PF3D7_1346500 (Uncharacterized protein), Plasmodium falciparum [A0A5K1K8P9]

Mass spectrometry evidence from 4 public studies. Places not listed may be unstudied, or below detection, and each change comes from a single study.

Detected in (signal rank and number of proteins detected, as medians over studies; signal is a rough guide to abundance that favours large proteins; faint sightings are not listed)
• gametocytes — no. 1700 of 4300 (1 study)
• cultured cells — no. 1600 of 3800 (2 studies, 1100 to 2100)
• asexual blood stage (Plasmodium falciparum with Homo sapiens) — no. 2100 of 5900 (1 study)
• cultured cells (Plasmodium falciparum with Homo sapiens) — no. 1700 of 2600 (1 study)